# LE1 Lectin, Glycine max [P05046]

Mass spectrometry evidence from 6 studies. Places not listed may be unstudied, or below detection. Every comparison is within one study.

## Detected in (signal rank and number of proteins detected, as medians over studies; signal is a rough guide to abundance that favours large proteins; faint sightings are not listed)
- tofu  rank 10 of 1300 (1 study)
- alternative protein food  rank 22 of 4300 (1 study)
- miso (microbial community with Glycine max)  rank 14 of 1200 (1 study)
- seed  rank 18 of 1800 (2 studies, 17 to 19)
- tempeh (microbial community with Glycine max)  rank 15 of 1100 (1 study)
- soy milk  rank 20 of 160 (1 study)

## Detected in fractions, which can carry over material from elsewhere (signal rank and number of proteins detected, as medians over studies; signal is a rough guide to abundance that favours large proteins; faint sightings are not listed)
- seed, protein isolate  rank 15 of 220 (1 study)